## HexCer 17:1;O3/24:0;O

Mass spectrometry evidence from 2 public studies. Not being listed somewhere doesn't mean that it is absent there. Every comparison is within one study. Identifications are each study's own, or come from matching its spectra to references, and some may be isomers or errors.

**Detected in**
basal ganglia (Mus musculus) | 2 studies
cerebellum (Mus musculus) | 2 studies
cerebral cortex (Mus musculus) | 2 studies
hippocampus (Mus musculus) | 2 studies
hypothalamus (Mus musculus) | 2 studies
medulla (Mus musculus) | 2 studies
midbrain (Mus musculus) | 2 studies
olfactory bulb (Mus musculus) | 2 studies
pons (Mus musculus) | 2 studies
thalamus (Mus musculus) | 2 studies

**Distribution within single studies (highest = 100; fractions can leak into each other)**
Mus musculus: medulla 100, pons 82, cerebellum 54, thalamus 52, down to hippocampus 9

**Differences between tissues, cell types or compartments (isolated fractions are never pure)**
brain regions of 92-week-old wild-type C57BL/6N mice | cerebellum vs cerebral cortex | 3.3-fold higher (n=16)